Thrombospondin 1 (THBS1), Sus scrofa

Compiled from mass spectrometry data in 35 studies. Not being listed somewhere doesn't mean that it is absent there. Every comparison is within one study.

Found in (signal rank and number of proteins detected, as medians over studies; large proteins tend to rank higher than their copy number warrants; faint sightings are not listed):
• articular cartilage: rank 16 of 520 (1 study)
• anterior pituitary cells: rank 72 of 6400 (1 study)
• IPEC-J2 cells: rank 62 of 2000 (1 study)
• IPEC-J2 cells (Sus scrofa with Salmonella enterica): rank 91 of 2100 (1 study)
• blood plasma: rank 130 of 1000 (1 study)
• lung: rank 250 of 2800 (2 studies, 87 to 410)
• sperm: rank 190 of 1500 (2 studies, 42 to 340)
• endometrium: rank 390 of 5100 (1 study)
• blood serum: rank 150 of 320 (1 study)
• lung: rank 590 of 4200 (2 studies, 440 to 740)
• lung upper lobe: rank 530 of 2900 (1 study)
• airway leukocytes: rank 480 of 2400 (1 study)
• kidney: rank 610 of 3300 (1 study)
• lung lower lobe: rank 660 of 3200 (1 study)
• granulosa cells: rank 730 of 3700 (2 studies, 370 to 1100)
• sperm: rank 510 of 1700 (1 study)
• longissimus dorsi muscle: rank 950 of 5100 (1 study)
• cerebrospinal fluid: rank 370 of 740 (1 study)
• peripheral blood mononuclear cells: rank 900 of 2800 (1 study)
• proximal colon: rank 1200 of 3500 (1 study)
• vocal fold: rank 830 of 1600 (1 study)
• right atrium: rank 1500 of 5200 (1 study)
• heart: rank 1300 of 2400 (1 study)
• artery: rank 1400 of 2100 (1 study)
• left ventricle: rank 2200 of 5000 (1 study)
• right ventricle: rank 2300 of 5000 (1 study)
• left atrium: rank 2500 of 5200 (1 study)
• pancreas: rank 2800 of 6500 (2 studies, 2700 to 3000)
• liver: rank 3000 of 5600 (1 study)
• pancreatic ductal organoids: rank 5200 of 8300 (1 study)

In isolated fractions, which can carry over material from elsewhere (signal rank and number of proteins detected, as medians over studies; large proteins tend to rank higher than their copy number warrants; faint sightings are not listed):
• milk, extracellular vesicles: rank 13 of 280 (1 study)
• blood serum, depleted of abundant proteins: rank 55 of 390 (1 study)
• seminal plasma, extracellular vesicles: rank 120 of 1700 (1 study)
• blood plasma, depleted of abundant proteins: rank 220 of 1100 (1 study)

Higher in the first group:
• backfat of Ningxiang barrow pigs; 360 days vs 60 days of age: 2.2x (n=3)
• lung biopsies of anaesthetised Yorkshire pigs; endpoint after lipopolysaccharide-induced lung injury vs before injury: 2.3x (n=5)
• skeletal muscle (tibialis cranialis) of 3.5-month-old pigs; Duchenne muscular dystrophy model (DMD exon 52 deletion) vs wild type: 7.3x (n=3)

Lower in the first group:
• longissimus dorsi muscle of large-body Lijiang pigs; 6 months vs 0 months old, large-body Lijiang pigs: 6.1x (n=3)
• longissimus dorsi muscle of small-body Lijiang pigs; 6 months vs 0 months old, small-body Lijiang pigs: 5.1x (n=3)